== MIOS (GATOR complex protein MIOS isoform X1), Sus scrofa [D3K5M2] ==

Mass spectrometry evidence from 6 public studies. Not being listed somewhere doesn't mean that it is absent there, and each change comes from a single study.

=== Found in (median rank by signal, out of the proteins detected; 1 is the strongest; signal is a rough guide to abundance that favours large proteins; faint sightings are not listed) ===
- pituitary gland  rank 2700 of 6400 (1 study)
- anterior pituitary cells  rank 3300 of 6400 (1 study)
- pancreas  rank 3500 of 6500 (2 studies, 3200 to 3900)
- pancreatic ductal organoids  rank 4200 of 8300 (1 study)
- lung  rank 3900 of 6100 (1 study)